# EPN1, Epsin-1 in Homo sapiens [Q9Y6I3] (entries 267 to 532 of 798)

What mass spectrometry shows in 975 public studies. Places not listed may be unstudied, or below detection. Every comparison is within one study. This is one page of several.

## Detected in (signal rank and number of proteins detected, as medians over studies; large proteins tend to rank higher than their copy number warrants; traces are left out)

- HMC3 cells  rank 2800 of 8100 (2 studies, 2200 to 3500)
- pericytes  rank 2500 of 6500 (1 study)
- OPM-2 cells  rank 2900 of 8100 (1 study)
- coronary artery endothelial cells  rank 2000 of 3900 (4 studies, 1300 to 2900)
- EOL-1 cells  rank 2400 of 5900 (1 study)
- NT2-D1 cells  rank 2200 of 4800 (1 study)
- femoral artery  rank 1900 of 3600 (1 study)
- jejunal mucosa  rank 2600 of 6400 (1 study)
- medulloblastoma  rank 2800 of 7700 (2 studies, 2600 to 3000)
- pancreatic tumor  rank 2900 of 8200 (2 studies, 2400 to 3400)
- kidney organoids  rank 2000 of 3800 (2 studies, 1700 to 2200)
- osteosarcoma cells  rank 2700 of 7100 (1 study)
- adipocytes  rank 1800 of 3000 (1 study)
- HFFF-TERT fibroblasts (Homo sapiens with Vaccinia virus)  rank 2700 of 6900 (2 studies, 2000 to 3300)
- astrocytes (Homo sapiens with Severe acute respiratory syndrome coronavirus 2)  rank 2400 of 5600 (1 study)
- iPSC-derived microglia  rank 2600 of 6700 (2 studies, 2200 to 3100)
- SU-DIPGXIII cells  rank 1600 of 2600 (1 study)
- embryoid bodies  rank 2700 of 7200 (1 study)
- high-grade glioma  rank 1900 of 3500 (2 studies, 1500 to 2300)
- glioma stem cells  rank 2300 of 5300 (2 studies, 2200 to 2500)
- ovarian tumor  rank 2800 of 7300 (3 studies, 1800 to 3400)
- exocrine pancreas parenchyma  rank 2500 of 5900 (1 study)
- mature monocyte-derived dendritic cells (Homo sapiens with human herpesvirus 1)  rank 2000 of 3800 (1 study)
- SK-N-SH cells  rank 1900 of 3300 (1 study)
- SCC13 cells  rank 2100 of 4400 (1 study)
- primary hepatocytes  rank 2400 of 5400 (2 studies, 2200 to 2500)
- lung tumor  rank 2200 of 4700 (5 studies, 1900 to 4300)
- EGI-1 cells  rank 2500 of 5800 (1 study)
- occipital artery  rank 2100 of 4200 (1 study)
- fibroblasts (Homo sapiens with human cytomegalovirus)  rank 2600 of 6600 (1 study)
- naive pluripotent stem cells  rank 2100 of 4300 (1 study)
- prostate cancer cells  rank 3200 of 9600 (1 study)
- brown adipocytes  rank 1800 of 3100 (1 study)
- melanoma  rank 2800 of 7400 (2 studies, 2600 to 3000)
- mature monocyte-derived dendritic cells (Homo sapiens with human herpesvirus 2)  rank 2000 of 3800 (1 study)
- U251 cells  rank 2400 of 5400 (3 studies, 1500 to 3000)
- nasal epithelium ALI culture  rank 2100 of 4300 (1 study)
- midbrain organoids  rank 2200 of 4400 (2 studies, 1200 to 3200)
- brain organoids (Homo sapiens with Oropouche virus)  rank 2400 of 5200 (1 study)
- enteroids  rank 2600 of 6300 (1 study)
- kidney  rank 2000 of 3600 (6 studies, 1100 to 2200)
- hepatocytes  rank 2200 of 4500 (5 studies, 1900 to 3300)
- lung  rank 2400 of 5300 (6 studies, 1600 to 3600)
- HFF-1 cells  rank 2400 of 5400 (3 studies, 1800 to 2600)
- HEK293T cells  rank 2500 of 5800 (34 studies, middle half 2100 to 2900)
- LGG275 astrocytoma cells  rank 2400 of 5300 (1 study)
- adrenal gland  rank 2700 of 6900 (2 studies, 840 to 4600)
- fibroblasts (Homo sapiens with Human betaherpesvirus 5)  rank 2700 of 6900 (1 study)
- colorectal adenoma  rank 2400 of 5200 (2 studies, 2300 to 2500)
- medulloblastoma tumor  rank 3000 of 8300 (1 study)
- LP-1 cells  rank 3000 of 8100 (1 study)
- DLD-1 cells  rank 2900 of 7800 (4 studies, 2200 to 3700)
- LNCaP cells  rank 2600 of 6100 (6 studies, 1700 to 4100)
- RD cells  rank 2900 of 7700 (2 studies, 2900 to 3000)
- pancreatic neuroendocrine neoplasm  rank 2800 of 7000 (1 study)
- lymphoma cell lines  rank 3200 of 9100 (1 study)
- K562 cells  rank 2700 of 6500 (18 studies, middle half 2400 to 3300)
- T2 cells  rank 2300 of 4700 (1 study)
- RKO cells  rank 2800 of 7000 (5 studies, 1800 to 3900)
- THP-1 cells  rank 2600 of 5900 (12 studies, middle half 2200 to 3200)
- Purkinje cells  rank 2000 of 3400 (1 study)
- dermal lymphatic endothelial cells  rank 2300 of 4600 (1 study)
- breast  rank 2200 of 4200 (2 studies, 1800 to 2600)
- colon goblet cells  rank 2800 of 6800 (1 study)
- iPSC-derived neural cells  rank 3100 of 8300 (1 study)
- pancreas  rank 2700 of 6300 (2 studies)
- Calu-3 cells  rank 2900 of 7400 (2 studies)
- alveolar type 2 epithelial cells  rank 1700 of 2600 (1 study)
- T47D cells  rank 2300 of 4800 (5 studies, 1500 to 3600)
- H9 embryonic stem cells  rank 2300 of 4600 (1 study)
- patient-derived glioblastoma cells  rank 2200 of 4100 (1 study)
- RPE1 cells  rank 2300 of 4600 (3 studies, 1700 to 2300)
- nasal epithelium ALI culture (Homo sapiens with Severe acute respiratory syndrome coronavirus 2)  rank 2200 of 4300 (1 study)
- MCF-7 cells  rank 2700 of 6400 (19 studies, middle half 2000 to 2900)
- vertebra bone marrow  rank 2500 of 5400 (1 study)
- valve interstitial cells  rank 3000 of 7600 (1 study)
- MD55A3 cells  rank 3000 of 7700 (1 study)
- BLM cells  rank 3000 of 7700 (1 study)
- T cells  rank 2500 of 5400 (1 study)
- skin  rank 2100 of 3700 (3 studies, 1500 to 3500)
- Ishikawa cells  rank 2800 of 6800 (1 study)
- iPSC-derived cardiomyocytes  rank 2700 of 6400 (4 studies, 2400 to 3200)
- HFF-1 cells (Homo sapiens with Monkeypox virus)  rank 1900 of 3000 (1 study)
- T-REx-293 cells  rank 2900 of 7100 (2 studies, 1700 to 4100)
- right atrial appendage  rank 2200 of 3900 (1 study)
- 1BR3-hTERT cells  rank 3000 of 7400 (1 study)
- paraganglioma  rank 2000 of 3500 (1 study)
- MOLM-13 cells  rank 2600 of 5800 (3 studies, 1300 to 3600)
- iPSC-derived cardiomyocyte differentiation culture  rank 2300 of 4400 (1 study)
- liver  rank 2400 of 4800 (17 studies, middle half 2000 to 2700)
- SK-N-SH cells (Homo sapiens with Japanese encephalitis virus)  rank 2000 of 3200 (1 study)
- HEK293 cells  rank 2900 of 7000 (34 studies, middle half 2200 to 3400)
- monocyte-derived mature dendritic cells (Homo sapiens with Human alphaherpesvirus 2)  rank 2200 of 3900 (1 study)
- granulosa cells  rank 2400 of 4600 (3 studies, 2200 to 3800)
- AC16 cells  rank 2800 of 6500 (2 studies, 2500 to 3200)
- retinal pigment epithelium  rank 2900 of 7100 (1 study)
- PNT1A cells  rank 2600 of 5300 (1 study)
- MCF10A cells  rank 3000 of 7200 (5 studies, 1800 to 4600)
- NCI-H929 cells  rank 3200 of 8500 (1 study)
- Huh-7 Lunet cells  rank 1800 of 2700 (1 study)
- right ventricle myocardium  rank 1800 of 2600 (1 study)
- CHME3 cells  rank 2200 of 3800 (1 study)
- HT-1080 cells  rank 2500 of 5000 (5 studies, 1900 to 4200)
- monocyte-derived mature dendritic cells (Homo sapiens with Human alphaherpesvirus 1)  rank 2200 of 3900 (1 study)
- OCI-Ly1 cells  rank 3100 of 7900 (1 study)
- KGN cells  rank 2300 of 4100 (3 studies, 2200 to 2300)
- SK-MEL-239 cells  rank 2400 of 4700 (1 study)
- HFFF-TERT fibroblasts (Homo sapiens with Human betaherpesvirus 5)  rank 3000 of 7000 (2 studies, 2000 to 3900)
- craniopharyngioma  rank 2100 of 3600 (1 study)
- U937 cells  rank 2700 of 5800 (5 studies, 1300 to 3100)
- AMO-1 cells  rank 2600 of 5300 (1 study)
- SK-HEP-1 cells  rank 2100 of 3600 (1 study)
- breast tumor  rank 2300 of 4000 (4 studies, 1900 to 2600)
- AsPC-1 cells  rank 2600 of 5300 (2 studies, 2300 to 2900)
- RS4;11 cells  rank 2700 of 5800 (1 study)
- T24 cells  rank 3100 of 7700 (2 studies, 2900 to 3300)
- pancreatic tumor epithelium  rank 2000 of 3200 (1 study)
- MNT-1 cells  rank 2700 of 5800 (2 studies, 2000 to 3400)
- SET-2 cells  rank 2700 of 5900 (1 study)
- testis  rank 2200 of 3900 (2 studies, 1200 to 3300)
- SK-N-SH cells (Homo sapiens with West Nile virus)  rank 2000 of 3200 (1 study)
- A549 cells (Homo sapiens with Human adenovirus C serotype 5)  rank 2700 of 5600 (1 study)
- macrophages  rank 2200 of 3600 (2 studies, 2100 to 2200)
- OKF6/TERT1 cells  rank 2300 of 4100 (1 study)
- placental villi (Homo sapiens with Zika virus)  rank 2000 of 3200 (1 study)
- brainstem  rank 2300 of 4000 (1 study)
- NCI-H1650 cells  rank 2100 of 3300 (1 study)
- gingival fibroblasts (Homo sapiens with Human alphaherpesvirus 1)  rank 2600 of 5200 (1 study)
- hepatocyte-like cells  rank 2100 of 3300 (1 study)
- HCC1937 cells  rank 2300 of 4100 (1 study)
- THP-1 cells (Homo sapiens with Semliki Forest virus)  rank 2500 of 4900 (1 study)
- SEM cells  rank 3300 of 8100 (1 study)
- head and neck squamous cell carcinoma tumor  rank 3500 of 9200 (1 study)
- myocardium  rank 2800 of 6000 (1 study)
- dentate gyrus  rank 2500 of 4900 (1 study)
- SU.86.86 cells  rank 3200 of 7900 (1 study)
- MM.1S cells  rank 2800 of 5900 (7 studies, 2000 to 3700)
- hepatic stellate cells  rank 2900 of 6400 (1 study)
- brain microvascular endothelial cells  rank 2500 of 4900 (5 studies, 2100 to 2900)
- LS180 cells  rank 3800 of 11000 (1 study)
- astrocytes  rank 2500 of 4800 (2 studies, 2400 to 2600)
- NCI-H2030 cells  rank 2700 of 5600 (2 studies)
- RCC4 cells  rank 2900 of 6300 (1 study)
- OECM-1 cells  rank 3000 of 6700 (1 study)
- BT-20 cells  rank 2800 of 6000 (2 studies, 2200 to 3500)
- MCF7 and T47D cells  rank 3200 of 7400 (1 study)
- EA.hy926 cells  rank 3300 of 7900 (2 studies, 2600 to 3900)
- ABC-1 cells  rank 2100 of 3300 (1 study)
- trophoblast stem cells  rank 2600 of 5200 (2 studies, 2300 to 3000)
- fibroblasts (Homo sapiens with Murine respirovirus)  rank 3100 of 7300 (1 study)
- endothelial cells  rank 2400 of 4300 (1 study)
- interventricular septum  rank 2700 of 5400 (1 study)
- MFM223 and MDA-MB-231 cells  rank 3100 of 6900 (1 study)
- A375 cells  rank 2900 of 6000 (12 studies, middle half 2100 to 3400)
- WPMY-1 cells  rank 2000 of 3100 (1 study)
- MEG-01 cells  rank 3200 of 7400 (1 study)
- jejunal enteroids  rank 3000 of 6700 (1 study)
- LM3 cells  rank 2700 of 5300 (1 study)
- keratinocytes  rank 2400 of 4200 (4 studies, 1700 to 2700)
- iPSC-derived neurons  rank 3000 of 6600 (5 studies, 1400 to 3900)
- iPSC-derived myoblasts  rank 2800 of 5700 (1 study)
- iPSC-derived endothelial cells  rank 3100 of 6700 (1 study)
- OE19 cells  rank 2100 of 3200 (1 study)
- iPSC-derived astrocytes  rank 3100 of 6800 (4 studies, 2300 to 4900)
- pancreatic stroma  rank 2700 of 5300 (1 study)
- peripheral blood leukocytes  rank 2400 of 4100 (1 study)
- NCI-H292 cells  rank 2900 of 6000 (1 study)
- colon organoids  rank 2800 of 5400 (2 studies, 2300 to 3300)
- CD4+CCR6+ T cells  rank 2700 of 5000 (1 study)
- NALM-6 cells  rank 3400 of 8100 (1 study)
- bronchoalveolar lavage fluid  rank 2600 of 4600 (1 study)
- colon mucosa  rank 2300 of 3700 (4 studies, 1800 to 2800)
- ChiPS4 cells  rank 2400 of 3900 (1 study)
- blood  rank 2200 of 3400 (1 study)
- Huh7 cells (Homo sapiens with Severe acute respiratory syndrome coronavirus 2)  rank 3300 of 7600 (1 study)
- peripheral blood mononuclear cells  rank 3000 of 6100 (4 studies, 2500 to 3500)
- OCI-AML5 cells  rank 2900 of 5900 (1 study)
- temporal artery  rank 2500 of 4200 (1 study)
- K029A cells  rank 3100 of 6600 (1 study)
- Huh7 cells (Homo sapiens with SARS coronavirus)  rank 3100 of 6500 (1 study)
- hepatocyte spheroids  rank 2300 of 3700 (1 study)
- liver sinusoidal endothelial cells  rank 3200 of 6800 (1 study)
- Merkel cell carcinoma xenograft tumor (Homo sapiens with Mus musculus)  rank 4000 of 11000 (1 study)
- iPSC-derived neuronal cells  rank 3400 of 7600 (1 study)
- prostate cancer organoids  rank 3300 of 7100 (1 study)
- ovarian carcinoma  rank 2600 of 4400 (1 study)
- MIA PaCa-2 cells  rank 3000 of 6100 (7 studies, 2000 to 4200)
- U2OS cells  rank 3200 of 6700 (11 studies, middle half 2700 to 3500)
- 293T cells (Homo sapiens with Severe acute respiratory syndrome coronavirus 2)  rank 3400 of 7600 (1 study)
- HPAC cells  rank 3100 of 6100 (1 study)
- cholangiocytes  rank 3400 of 7500 (1 study)
- SW480 cells  rank 3300 of 6900 (7 studies, 1900 to 4300)
- BE(2)-C cells  rank 2900 of 5400 (2 studies, 2300 to 3500)
- RERF-LC-KJ cells  rank 2200 of 3300 (1 study)
- Mono-Mac-6 cells  rank 3000 of 6000 (1 study)
- bone marrow stromal stem cells  rank 2400 of 3700 (1 study)
- LPS141 cells  rank 3200 of 6600 (1 study)
- Caco-2 cells (Homo sapiens with Severe acute respiratory syndrome coronavirus 2)  rank 2800 of 5100 (4 studies, 1900 to 3100)
- Ewing sarcoma xenograft tumors (Homo sapiens with Mus musculus)  rank 2900 of 5600 (1 study)
- H1299 cells  rank 3400 of 7500 (2 studies, 3200 to 3600)
- DKFZ-BT40 cells  rank 3000 of 5600 (1 study)
- OCI-AML3 cells  rank 2600 of 4300 (3 studies, 2100 to 3100)
- AML cells  rank 3100 of 6000 (3 studies, 2600 to 4000)
- placental villi  rank 2200 of 3200 (1 study)
- LM2 cells  rank 3400 of 7400 (1 study)
- ovarian clear cell carcinoma cells  rank 3100 of 6100 (1 study)
- RC-K8 cells  rank 3500 of 7800 (1 study)
- A375R cells  rank 3000 of 5600 (1 study)
- urothelial tumoroids  rank 2500 of 3800 (1 study)
- LS1034 cells  rank 3500 of 7900 (1 study)
- SW480 and SW620 cells  rank 2400 of 3700 (1 study)
- 293T cells  rank 3500 of 7600 (1 study)
- KBM-7 cells  rank 3500 of 7500 (1 study)
- Expi293F cells  rank 2300 of 3400 (1 study)
- HEL92.1.7 cells  rank 3100 of 5800 (1 study)
- HepG2 cells  rank 3500 of 7400 (14 studies, middle half 3100 to 3900)
- urothelial tumor cells  rank 2500 of 3700 (1 study)
- SW1990 cells  rank 3400 of 7000 (1 study)
- tumor pericytes  rank 3000 of 5600 (1 study)
- Jurkat cells  rank 3400 of 6800 (11 studies, middle half 2700 to 3800)
- HaCaT cells (Homo sapiens with Human alphaherpesvirus 1)  rank 3100 of 5800 (1 study)
- pheochromocytoma cells  rank 2400 of 3600 (1 study)
- UT-7 cells  rank 3100 of 5900 (1 study)
- hepatic progenitor cells  rank 2400 of 3400 (1 study)
- ML-2 cells  rank 3100 of 5800 (1 study)
- urothelial cells (Homo sapiens with BK polyomavirus)  rank 3500 of 7500 (1 study)
- KG-1a cells  rank 3200 of 6000 (1 study)
- exocrine pancreas  rank 3100 of 5800 (2 studies)
- urothelial cells  rank 3600 of 7500 (1 study)
- DKFZ-BT66 cells  rank 3100 of 5700 (1 study)
- WaGa cells (Homo sapiens with Merkel cell polyomavirus)  rank 2700 of 4200 (1 study)
- RH36 cells  rank 2700 of 4300 (1 study)
- OCI-AML2 cells  rank 3200 of 6100 (1 study)
- HL-60 cells  rank 3100 of 5600 (2 studies, 2700 to 3500)
- KG-1 cells  rank 3200 of 6000 (1 study)
- stem cell-derived islets  rank 2800 of 4700 (1 study)
- Burkitt lymphoma tumor  rank 2900 of 4900 (1 study)
- colorectal tumor  rank 3200 of 6100 (3 studies, 1700 to 3700)
- epidermis of skin equivalent  rank 2500 of 3700 (1 study)
- CD34+ hematopoietic stem/progenitor cells  rank 3500 of 7000 (1 study)
- AML blasts  rank 3000 of 5000 (1 study)
- patient-derived tumoroids  rank 3400 of 6600 (1 study)
- ME-1 cells  rank 3200 of 5800 (1 study)
- PL-21 cells  rank 3200 of 5700 (1 study)
- stem cell-derived cardiomyocyte aggregates  rank 2600 of 4000 (1 study)
- CD8+ CAR-T cells  rank 3400 of 6400 (1 study)
- lung microvascular endothelial cells  rank 2900 of 4600 (1 study)
- HCT116 cells  rank 3500 of 6700 (18 studies, middle half 2600 to 3800)
- ERα-CALUX cells  rank 2900 of 4700 (1 study)
- Kasumi-1 cells  rank 3000 of 5000 (2 studies, 2700 to 3400)
- HT-29 cells  rank 3900 of 8300 (4 studies, 2800 to 4300)
- NCI-H1568 cells  rank 3600 of 7200 (1 study)
- Panc 10.05 cells  rank 3200 of 5500 (1 study)
- HLE-B3 cells  rank 2900 of 4600 (1 study)
- KURAMOCHI cells  rank 3100 of 5100 (1 study)
- D283 Med cells  rank 4200 of 9600 (1 study)
- Caco-2 cells  rank 3000 of 4900 (4 studies, 1800 to 3600)
- pancreatic cancer cells  rank 3600 of 7000 (2 studies, 2300 to 5000)
- MM6 cells  rank 3300 of 5900 (1 study)
- N/TERT keratinocytes  rank 3000 of 4700 (1 study)
- mammary xenograft tumor (Homo sapiens with Mus musculus)  rank 3900 of 8100 (1 study)
- NB4 cells  rank 3100 of 4900 (2 studies, 2600 to 3500)
- GAMG cells  rank 3700 of 7000 (2 studies, 3600 to 3700)
- SD-1 cells  rank 3300 of 5700 (1 study)
- blood neutrophils  rank 2900 of 4400 (4 studies, 2600 to 3200)
- 143B cells  rank 3000 of 4500 (1 study)